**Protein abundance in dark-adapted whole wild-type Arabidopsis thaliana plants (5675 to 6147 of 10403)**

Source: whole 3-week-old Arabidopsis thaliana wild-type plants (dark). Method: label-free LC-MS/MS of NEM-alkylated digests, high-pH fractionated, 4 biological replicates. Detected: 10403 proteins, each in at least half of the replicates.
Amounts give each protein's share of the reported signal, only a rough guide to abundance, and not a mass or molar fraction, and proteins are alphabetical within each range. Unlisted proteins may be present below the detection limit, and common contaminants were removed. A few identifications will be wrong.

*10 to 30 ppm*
ABC1K8 (Protein ACTIVITY OF BC1 COMPLEX KINASE 8, chloroplastic); ACBP1 (Acyl-CoA-binding domain-containing protein 1); ACD22.3 (Alpha-crystallin domain-containing protein 22.3); AIG1 (P-loop containing nucleoside triphosphate hydrolases superfamily protein); AMT1-1 (Ammonium transporter 1 member 1); APA3 (Aspartic proteinase A3); APUM2 (Pumilio homolog 2); ARR9 (Two-component response regulator ARR9); ASE2 (Amidophosphoribosyltransferase 2, chloroplastic); ASK4 (SKP1-like protein 4).
At1g03250 (R3H domain protein); At1g03280 (TFIIE-alpha 1); At1g04350 (1-aminocyclopropane-1-carboxylate oxidase homolog 6); At1g07990 (At1g07990/T6D22_5); At1g11303 (G-type lectin S-receptor-like serine/threonine-protein kinase At1g11303); At1g13990 (Plant/protein); At1g15180 (MATE efflux family protein); At1g18070 (Eukaryotic peptide chain release factor GTP-binding subunit); At1g18360 (Alpha/beta-Hydrolases superfamily protein); At1g18950 (DDT domain superfamily).
At1g19485 (Transducin/WD40 repeat-like superfamily protein); At1g19690 (At1g19690); At1g23460 (Pectin lyase-like superfamily protein); At1g27030 (2-oxoadipate dioxygenase/decarboxylase); At1g27190 (Probable inactive receptor kinase At1g27190); At1g44810 (Probable transcription factor At1g44810); AT1G52780 (PII, uridylyltransferase (DUF2921)); At1g53440 (Probable LRR receptor-like serine/threonine-protein kinase At1g53440); At1g53900 (eIF-2B GDP-GTP exchange factor subunit alpha); At1g60690 (Probable aldo-keto reductase 3).
At1g65020 (At1g65020); At1g67580 (cyclin-dependent kinase); At1g68780 (At1g68780); At1g69460 (Transmembrane emp24 domain-containing protein p24delta10); At1g71350 (Eukaryotic translation initiation factor SUI1 family protein); At1g75140 (Uncharacterized membrane protein At1g75140); At1g77260 (Probable methyltransferase PMT10); At1g78880 (F9K20.7 protein); At2g01810 (PHD finger protein At2g01810); At2g03140 (Alpha/beta-Hydrolases superfamily protein).
At2g04865 (Protein MAIN-LIKE 2); At2g16880 (Pentatricopeptide repeat-containing protein At2g16880); At2g18900 (Transducin/WD40 repeat-like superfamily protein); At2g21440 (Expressed protein); At2g22270 (Expressed protein); At2g25740 (Protein cereblon); At2g26110 (At2g26110); At2g26970 (Oligoribonuclease); At2g28360 (SIT4 phosphatase-associated family protein); AT2G31820 (Ankyrin repeat family protein).
At2g33250 (At2g33250/F25I18.1); At2g33840 (Tyrosine--tRNA ligase 1, cytoplasmic); At2g36930 (Expressed protein); AT2G38790 (Uncharacterized protein At2g38790); At2g44230 (At2g44230/F4I1.4); At2g45070 (Protein transport protein Sec61 subunit beta); At2g45520 (Coiled-coil protein); At3g01850 (Ribulose-phosphate 3-epimerase); At3g03320 (At3g03320); At3g05070 (At3g05070).
At3g09800 (Coatomer subunit zeta-2); At3g12170 (Chaperone DnaJ-domain superfamily protein); At3g13230 (At3g13230); At3g15410 (Leucine-rich repeat (LRR) family protein); At3g18860 (AT3g18860/MCB22_3); At3g23480 (Cyclopropane-fatty-acyl-phospholipid synthase); AT3G23760.1 (Transferring glycosyl group transferase); AT3G23910 (HAPp48,5 protein); At3g24040 (Core-2/I-branching beta-1,6-N-acetylglucosaminyltransferase family protein); At3g24490 (Alcohol dehydrogenase transcription factor Myb/SANT-like family protein).
At3g27325 (GPI inositol-deacylase); At3g27350 (Transcriptional regulator ATRX-like protein); At3g55470 (Calcium-dependent lipid-binding (CaLB domain) family protein); At3g59350 (Protein kinase superfamily protein); At4g20930 (Probable 3-hydroxyisobutyrate dehydrogenase, mitochondrial); At4g25290 (DNA photolyase); At4g27270 (Probable NAD(P)H dehydrogenase (quinone) FQR1-like 1); At4g27595 (WEB family protein (DUF827)); At4g31210 (DNA topoisomerase); At4g32680 (Transmembrane protein).
At4g33500 (Probable protein phosphatase 2C 62); At4g33940 (ARM repeat superfamily protein); At4g34215 (Probable carbohydrate esterase At4g34215); At4g37550 (AT4G37550 protein); At5g10070 (18S rRNA aminocarboxypropyltransferase); At5g11700 (Ephrin type-B receptor); At5g14710 (Proteasome assembly chaperone-like protein); At5g16010 (3-oxo-5-alpha-steroid 4-dehydrogenase family protein); AT5G16120 (Alpha/beta-Hydrolases superfamily protein); At5g44600 (S-adenosyl-L-methionine-dependent methyltransferases superfamily protein).
At5g45020 (AT5g45020/K21C13_21); At5g55125 (Ribosomal protein L31); At5g58770 (Dehydrodolichyl diphosphate synthase 2); At5g63180 (Probable pectate lyase 22); At5g65650 (Sugar transporter, putative (DUF1195)); AT5G67150 (Anthranilate N-hydroxycinnamoyl/benzoyltransferase-like protein); At5g67290 (FAD-dependent oxidoreductase family protein); ATJ6 (Chaperone protein dnaJ 6); ATNPC1-2 (Patched family protein); BZIP25 (Basic leucine zipper 25).
CALS6 (Putative callose synthase 6); CAR11 (Protein C2-DOMAIN ABA-RELATED 11); CBL9 (Calcineurin B-like protein 9); CCB1 (Protein COFACTOR ASSEMBLY OF COMPLEX C SUBUNIT B CCB1, chloroplastic); CCT6B (T-complex protein 1 subunit zeta 2); CDKF-1 (Cyclin-dependent kinase F-1); CERK1 (Chitin elicitor receptor kinase 1); CKL8 (Casein kinase 1-like protein 8); CM3 (Chorismate mutase 3, chloroplastic); CML24 (Calcium-binding protein CML24).
COQ3 (Ubiquinone biosynthesis O-methyltransferase, mitochondrial); CPK12 (Calcium-dependent protein kinase 12); CRK9 (Putative cysteine-rich receptor-like protein kinase 9); CSLE1 (Cellulose synthase-like protein E1); CTF2B (FAD/NAD(P)-binding oxidoreductase family protein); CYP72A13 (Cytochrome P450 72A13); DECOY (Large ribosomal subunit protein mL46); DJC77 (At2g42750/F7D19.25); DSPTP1B (Dual specificity protein phosphatase 1B); ECHIA (Probable enoyl-CoA hydratase 1, peroxisomal).
ELP4 (Elongator complex protein 4); F16L2_40 (DNA-binding protein-like); F27K7.11 (3-phosphoshikimate 1-carboxyvinyltransferase); FIM1 (Fimbrin-1); FLN1 (Fructokinase-like 1, chloroplastic); GONST3 (GDP-mannose transporter GONST3); GPX3 (Probable glutathione peroxidase 3, mitochondrial); GRP-3 (Glycine-rich protein 3); GT19 (Probable xyloglucan galactosyltransferase GT19); GTE7 (Transcription factor GTE7).
GYRB1 (DNA gyrase subunit B); HCC2 (Protein SCO1 homolog 2, mitochondrial); HPD (4-hydroxyphenylpyruvate dioxygenase); HSP70-2 (Heat shock 70 kDa protein 2); IQD21 (IQ-domain 21); KIC (Calcium-binding protein KIC); KIN12D (Kinesin-like protein KIN-12D); KN (Syntaxin-related protein KNOLLE); LCAT4 (Lecithin-cholesterol acyltransferase-like 4); LIG4 (DNA ligase 4).
MDC12.23 (Zinc finger C-x8-C-x5-C-x3-H type family protein); MIP2 (MAG2-interacting protein 2); MJM18.3 (2-oxoglutarate (2OG) and Fe(II)-dependent oxygenase superfamily protein); MKP11.4 (Endoplasmic reticulum transmembrane protein); MS3 (5-methyltetrahydropteroyltriglutamate--homocysteine methyltransferase 3, chloroplastic); NAF1 (H/ACA ribonucleoprotein complex non-core subunit NAF1); NBR1 (Protein NBR1 homolog); NDB1 (External alternative NAD(P)H-ubiquinone oxidoreductase B1, mitochondrial); NET4A (Protein NETWORKED 4A); NHO1 (glycerol kinase).
NRPB8A (DNA-directed RNA polymerases II and V subunit 8A); NSH3 (Nucleoside hydrolase 3); PBL11 (Probable serine/threonine-protein kinase PBL11); PCO3 (Plant cysteine oxidase 3); PDF1 (Protodermal factor 1); PDLP5 (Plasmodesmata-located protein 5); PDS5E (Sister chromatid cohesion protein PDS5 homolog E); PGR3 (Pentatricopeptide repeat-containing protein At4g31850, chloroplastic); PIP1.4 (Probable aquaporin PIP1-4); PMSR1 (peptide-methionine (S)-S-oxide reductase).
PSB27-2 (Photosystem II D1 precursor processing protein PSB27-H2, chloroplastic); PTI12 (PTI1-like tyrosine-protein kinase 2); PUB21 (U-box domain-containing protein 21); PUM5 (Pumilio 5); PUMP2 (Mitochondrial uncoupling protein 2); PUMP5 (Mitochondrial uncoupling protein 5); PUX11 (Plant UBX domain-containing protein 11); PXM16 (Insulin-degrading enzyme-like 1, peroxisomal); PYD2 (Dihydropyrimidinase); RABA1C (Ras-related protein RABA1c).
RECQSIM (ATP-dependent DNA helicase); RF4 (Putative E3 ubiquitin-protein ligase RF4); RFC2 (Replication factor C subunit 2); RH47 (DEAD-box ATP-dependent RNA helicase 47, mitochondrial); RLP51 (Receptor-like protein 51); RLPH2 (Tyrosine-protein phosphatase RLPH2); RPN5B (Regulatory particle non-ATPase subunit 5B); RPP13 (Disease resistance protein RPP13); RRA3 (Arabinosyltransferase RRA3); RSA1 (Protein SHORT ROOT IN SALT MEDIUM 1).
SBE3 (1,4-alpha-glucan-branching enzyme 3, chloroplastic/amyloplastic); SDH4 (Succinate dehydrogenase subunit 4, mitochondrial); SDRD (NAD(P)-binding Rossmann-fold superfamily protein); SEC13B (Protein transport protein SEC13 homolog B); SEC23D (Protein transport protein SEC23 D); SKS17 (AT5g66920/MUD21_18); SMP2 (Pre-mRNA-splicing factor SLU7-B); SNRK22 (SNF1-related protein kinase 2.2); SNS1 (Chromatin modification-like protein); SR (Serine racemase).
SUN3 (SUN domain-containing protein 3); SWEETIE (Protein SWEETIE); SWI3A (SWI/SNF complex subunit SWI3A); T12C14_70 (Heme binding protein); T2J13.220 (Remorin family protein); TAF11 (Transcription initiation factor TFIID subunit 11); TAF14B (Transcription initiation factor TFIID subunit 14b); TFCE (Tubulin-folding cofactor E); TGD4 (Protein TRIGALACTOSYLDIACYLGLYCEROL 4, chloroplastic); TOPTELOMERE.1 (AT5G01010 protein).
TRAPPC13 (At2g47960/T9J23.10); TRAPPC8 (Tetratricopeptide repeat (TPR)-like superfamily protein); TRS120 (Trafficking protein particle complex II-specific subunit 120 homolog); TSB2 (Tryptophan synthase beta chain 2, chloroplastic); UBA1A (UBP1-associated proteins 1A); UBA2 (Ubiquitin-activating enzyme E1 2); UBC6 (Ubiquitin-conjugating enzyme 6); URH2 (Probable uridine nucleosidase 2); VPS35B (Vacuolar protein sorting-associated protein 35B); VPS51 (Vacuolar protein sorting-associated protein 51 homolog).
WPP2 (WPP domain-containing protein 2); XPO1 (Protein EXPORTIN 1A); Z97340.18 (At4g16100); ZHD8 (Zinc-finger homeodomain protein 8).

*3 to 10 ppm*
ABCC14 (ABC transporter C family member 14); ABCF5 (ABC transporter F family member 5); ABCG7 (ABC-2 type transporter family protein); ACA2 (Calcium-transporting ATPase 2, plasma membrane-type); ACBP2 (Acyl-CoA-binding domain-containing protein 2); ADT1 (Arogenate dehydratase/prephenate dehydratase 1, chloroplastic); ADT4 (Arogenate dehydratase 4, chloroplastic); AGO1 (Protein argonaute 1); APP2 (Aminopeptidase P2); ARID5 (AT-rich interactive domain-containing protein 5); At1g05350 (Ubiquitin-like modifier-activating enzyme 5); At1g06200 (Peptidase S24/S26A/S26B/S26C family protein); At1g06840 (Probable LRR receptor-like serine/threonine-protein kinase At1g06840); At1g08220 (ATPase complex subunit); At1g09390 (GDSL esterase/lipase At1g09390); At1g16445 (tRNA (mnm(5)s(2)U34)-methyltransferase, chloroplastic); At1g18410 (P-loop containing nucleoside triphosphate hydrolases superfamily protein); At1g19880 (Regulator of chromosome condensation (RCC1) family protein).
At1g23280 (Protein MAK16 homolog); At1g27752 (Ubiquitin system component Cue protein); At1g51080 (At1g51080); At1g51810 (Probable LRR receptor-like serine/threonine-protein kinase At1g51810); At1g53460 (At1g53460/T3F20_21); At1g55090 (Glutamine-dependent NAD(+) synthetase); At1g56700 (At1g56700); At1g59960/F23H11.27 (NAD(P)-linked oxidoreductase superfamily protein); At1g60990 (Putative transferase At1g60990, chloroplastic); At1g61420 (S-locus lectin protein kinase family protein); At1g62020 (Coatomer subunit alpha-1); At1g73650 (3-oxo-5-alpha-steroid 4-dehydrogenase (DUF1295)); At1g75340 (Zinc finger C-x8-C-x5-C-x3-H type family protein); At1g76210 (At1g76210); At1g76720 (Eukaryotic translation initiation factor 5B); At2g04570 (GDSL esterase/lipase At2g04570); At2g15420 (Myosin heavy chain-like protein); At2g23090 (Uncharacterized protein At2g23090).
At2g26680 (Expressed protein); At2g29580 (Zinc finger CCCH domain-containing protein 25); At2g31350 (Hydroxyacylglutathione hydrolase 2, mitochondrial); At2g33630 (At2g33630/F4P9.40); At2g39630 (Nucleotide-diphospho-sugar transferases superfamily protein); AT2G40313 (Autophagy-like protein); At2g41380 (At2g41380); At2g42190 (Expressed protein); At2g42780 (At2g42780/F7D19.22); At2g43770 (At2g43770); At2g44510 (Protein BCCIP homolog); At2g46000 (At2g46000); At3g01590 (glucose-6-phosphate 1-epimerase); At3g05510 (Tafazzin family protein); At3g06410 (Zinc finger CCCH domain-containing protein 34); At3g06770 (Pectin lyase-like superfamily protein); At3g07680 (Transmembrane emp24 domain-containing protein p24beta2); At3g09250 (Nuclear transport factor 2 (NTF2) family protein).
At3g10970 (Haloacid dehalogenase-like hydrolase (HAD) superfamily protein); At3g12590 (Uncharacterized protein); At3g17340 (ARM repeat superfamily protein); At3g19850 (BTB/POZ domain-containing protein At3g19850); At3g21810 (Zinc finger CCCH domain-containing protein 40); At3g22845 (Transmembrane emp24 domain-containing protein p24beta3); At3g53630 (FK506-binding protein 5-like); At3g62000 (S-adenosyl-L-methionine-dependent methyltransferases superfamily protein); At4g00560 (NAD(P)-binding Rossmann-fold superfamily protein); At4g03250 (Homeodomain-like superfamily protein); At4g12230 (Maspardin); At4g14385/FCAALL.166 (Histone acetyltransferase subunit NuA4-domain protein); At4g16580 (Probable protein phosphatase 2C 55); At4g17960 (Phospholipid hydroperoxide glutathione peroxidase); At4g23740 (Probable inactive receptor kinase At4g23740); At4g24090 (At4g24090); At4g26190 (Haloacid dehalogenase-like hydrolase (HAD) superfamily protein); At4g28200 (At4g28200).
At4g28355 (50S ribosomal protein L22, chloroplastic); AT4G33110 (S-adenosyl-L-methionine-dependent methyltransferases superfamily protein); At4g38062 (Uncharacterized protein At4g38062); At4g39840 (Cell wall integrity/stress response component-like protein); At5g04550 (AT5g04550/T32M21_140); At5g05010 (Coatomer subunit delta); At5g10770 (Aspartyl protease family protein At5g10770); At5g11560 (ER membrane protein complex subunit 1); AT5G14460 (tRNA pseudouridine(55) synthase); At5g18780 (F-box/RNI-like superfamily protein); At5g18940 (At5g18940); At5g22620 (Probable 2-carboxy-D-arabinitol-1-phosphatase); At5g25080 (Nuclear nucleic acid-binding protein C1D); At5g33370 (GDSL esterase/lipase At5g33370); At5g47540 (Putative MO25-like protein At5g47540); At5g52530 (Dentin sialophosphoprotein-like protein); At5g52580 (RabGAP/TBC domain-containing protein); At5g56900 (Zinc finger CCCH domain-containing protein 64).
At5g58300 (Probable inactive receptor kinase At5g58300); At5g58950 (At5g58950); At5g65490 (Protein ecdysoneless homolog); At5g66631 (Pentatricopeptide repeat-containing protein At5g66631); At5g67630 (RuvB-like helicase); ATAB2 (Protein TAB2 homolog, chloroplastic); ATG13A (Autophagy-related protein 13); ATG8C (Autophagy-related protein); AUG4 (AUGMIN subunit 4); BAG1 (BAG family molecular chaperone regulator 1); BDX (Protein BIIDXI); BON2 (Protein BONZAI 2); BXL2 (Probable beta-D-xylosidase 2); BXL5 (Probable beta-D-xylosidase 5); BZIP18 (bZIP transcription factor 18); CALS3 (Callose synthase 3); CDC73 (Protein CDC73 homolog); CESA3 (Cellulose synthase A catalytic subunit 3 [UDP-forming]).
CHI-B (Basic endochitinase B); CIP41 (COP1-interacting protein 4.1); CML9 (Calmodulin-like protein 9); COR15B (Protein COLD-REGULATED 15B, chloroplastic); CPK29 (Calcium-dependent protein kinase 29); CPK32 (Calcium-dependent protein kinase 32); CPRD49 (GDSL esterase/lipase CPRD49); CRK16 (Putative cysteine-rich receptor-like protein kinase 16); CSU1 (E3 ubiquitin-protein ligase CSU1); CTEXP (Kinase family with ARM repeat domain-containing protein); CYCB3-1 (Putative cyclin-B3-1); CYP71B34 (Cytochrome P450 71B34); CYP79F1 (Dihomomethionine N-hydroxylase); CYP89A5 (Cytochrome P450, family 89, subfamily A, polypeptide 5); DGS1 (Protein DGS1, mitochondrial); DL3950W (ABC subfamily C protein); DPB3-1 (DNA polymerase II subunit B3-1); EB1B (Microtubule-associated protein RP/EB family member 1B).
EGC2 (EG45-like domain containing protein 2); ELP (At1g12090/T28K15.14); EMB2785 (Elongation factor family protein); EXL1 (Protein EXORDIUM-like 1); EXPB1 (Expansin-B1); F10L8.3 (At1g53120); GALS1 (Galactan beta-1,4-galactosyltransferase GALS1); GASA1 (GAST1 protein homolog 1); GAUT11 (Hexosyltransferase GAUT11); GAUT7 (Hexosyltransferase); GEK1 (D-aminoacyl-tRNA deacylase); GET3C (ATPase GET3C); GLCNAC1PUT1 (UDP-N-acetylglucosamine diphosphorylase 1); HAC4 (histone acetyltransferase); HEN2 (DExH-box ATP-dependent RNA helicase DExH10); HISN5A (Imidazoleglycerol-phosphate dehydratase 1, chloroplastic); HLP1 (At1g66080); HO3 (Heme oxygenase 3, chloroplastic).
HPAT3 (Hydroxyproline O-arabinosyltransferase 3); HRF1 (HRF1 protein); HSP70-16 (Heat shock 70 kDa protein 16); HTD1 (Protein HEAT STRESS TOLERANT DWD 1); IAN9 (Immune-associated nucleotide-binding protein 9); IMPA9 (Importin subunit alpha-9); IP5P15 (Type II inositol polyphosphate 5-phosphatase 15); IQM4 (IQ domain-containing protein IQM4); JAL5 (Jacalin-related lectin 5); KCS19 (3-ketoacyl-CoA synthase 19); Lhb1B2 (Chlorophyll a-b binding protein, chloroplastic); LTP6 (Non-specific lipid-transfer protein); M3KE1 (MAP3K epsilon protein kinase 1); MAD1 (Mitotic spindle checkpoint protein MAD1); MADA4 (At2g30530/T6B20.12); MAM3 (Methylthioalkylmalate synthase 3, chloroplastic); MAN6 (Mannan endo-1,4-beta-mannosidase 6); MBD1 (Methyl-CpG-binding domain-containing protein 1).
MBD5 (Methyl-CpG-binding domain-containing protein 5); MBP2C (Protein MICROTUBULE BINDING PROTEIN 2C); MCK7.7 (Calcineurin-like metallo-phosphoesterase superfamily protein); MED12 (Mediator of RNA polymerase II transcription subunit 12); MEE39 (Leucine-rich repeat protein kinase family protein); MIS12 (Protein MIS12 homolog); MJC20.20 (Dbj|BAA84809.1); MKD15.6 (C5orf35); MLO2 (MLO-like protein 2); MLP2 (Major latex homologue type2); MNJ7.25 (Homeodomain-like superfamily protein); MNL12.14 (COP1-interacting protein-like protein); MOR1 (Protein MOR1); MTR4 (DExH-box ATP-dependent RNA helicase DExH9); MUCI70 (Probable hexosyltransferase MUCI70); MVQ1 (VQ motif-containing protein); MYBD (At1g70000); NAC052 (NAC domain containing protein 52).
NANA (Aspartic proteinase NANA, chloroplast); ndhF (NAD(P)H-quinone oxidoreductase subunit 5, chloroplastic); Negative (NOT2 / NOT3 / NOT5 family); NET2D (Protein NETWORKED 2D); NIFS1 (Cysteine desulfurase, mitochondrial); NMD3 (60S ribosomal export protein NMD3); NPR5 (Regulatory protein NPR5); NUDT23 (Nudix hydrolase 23, chloroplastic); NUP85 (Nuclear pore complex protein NUP85); OFUT30 (O-fucosyltransferase 30); OR23 (F-box/kelch-repeat protein OR23); OSB3 (Organellar single-stranded DNA binding protein 3); PAE5 (Pectin acetylesterase 5); PANK2 (Pantothenate kinase 2); PATL6 (Patellin-6); PDP3 (Tudor/PWWP/MBT superfamily protein); PDR2 (Probable manganese-transporting ATPase PDR2); PER32 (Peroxidase 32).
PGDH2 (D-3-phosphoglycerate dehydrogenase 2, chloroplastic); PHF1 (SEC12-like protein 1); PI4KB2 (Phosphatidylinositol 4-kinase beta 2); PMI2 (Protein PLASTID MOVEMENT IMPAIRED 2); PMIR1 (Protein PLASTID MOVEMENT IMPAIRED 1-RELATED 1); PPA4 (Soluble inorganic pyrophosphatase 4); PPX1 (Serine/threonine-protein phosphatase PP-X isozyme 1); PRA1D (PRA1 family protein D); PRA1F2 (PRA1 family protein F2); PRMT11 (Protein arginine N-methyltransferase 1.1); PRS5 (ribose-phosphate diphosphokinase); PSF1 (Partner of SLD five 1); PTEN2B (Phosphatidylinositol 3,4,5-trisphosphate 3-phosphatase and protein-tyrosine-phosphatase PTEN2B); QUA2 (Probable pectin methyltransferase QUA2); RABA1B (Ras-related protein RABA1b); RABG3E (Ras-related protein RABG3e); RALFL22 (Protein RALF-like 22); RBP47C (Polyadenylate-binding protein RBP47C).
RBSK (Ribokinase); RD19C (Probable cysteine protease RD19C); RECG1 (ATP-dependent DNA helicase homolog RECG1, chloroplastic/mitochondrial); RH12 (DEAD-box ATP-dependent RNA helicase 12); RPL30B (Large ribosomal subunit protein eL30y); RPP8 (Disease resistance protein RPP8); RTM2 (Protein RESTRICTED TEV MOVEMENT 2); SAC9 (Probable phosphoinositide phosphatase SAC9); SAR1 (AT2G33120 protein); SBT4.14 (Subtilisin-like protease SBT4.14); SDP6 (Glycerol-3-phosphate dehydrogenase SDP6, mitochondrial); SHL (PHD finger family protein / bromo-adjacent homology (BAH) domain-containing protein); SIK1 (Serine/threonine-protein kinase 1); SIS8 (Probable serine/threonine-protein kinase SIS8); SMG7 (Telomerase activating protein Est1); SOK3 (UPSTREAM OF FLC protein (DUF966)); SPD1 (Protein SEEDLING PLASTID DEVELOPMENT 1); STN7 (Serine/threonine-protein kinase STN7, chloroplastic).
SUO (Protein SUO); T1G12.2 (Metal-dependent protein hydrolase); T31B5_130 (Protein TSSC4); TBL45 (TRICHOME BIREFRINGENCE-LIKE 45); TET3 (Tetraspanin-3); TGD3 (Protein TRIGALACTOSYLDIACYLGLYCEROL 3, chloroplastic); TRM82 (tRNA (guanine-N(7)-)-methyltransferase non-catalytic subunit); TTM1 (Inorganic pyrophosphatase TTM1); TTM3 (Triphosphate tunnel metalloenzyme 3); TXR1 (Protein Transporter, Pam16); UCH1 (Ubiquitin carboxyl-terminal hydrolase); UGLYAH ((S)-ureidoglycine aminohydrolase); UGT73C5 (UDP-glycosyltransferase 73C5); UGT74F2 (UDP-glycosyltransferase 74F2); UGT79B2 (UDP-glycosyltransferase 79B2); UGT85A1 (UDP-glycosyltransferase 85A1); URH1 (Uridine nucleosidase 1); VIP1 (Inositol hexakisphosphate and diphosphoinositol-pentakisphosphate kinase VIP1).
VOZ2 (Transcription factor VOZ2); WEL3 (Protein WEAK CHLOROPLAST MOVEMENT UNDER BLUE LIGHT-like 3); WRKY20 (WRKY family transcription factor family protein); XYLT (Beta-1,2-xylosyltransferase); ZDP (Polynucleotide 3'-phosphatase ZDP); ZEU1 (dTMP kinase); ZOP1 (Zinc finger protein ZOP1).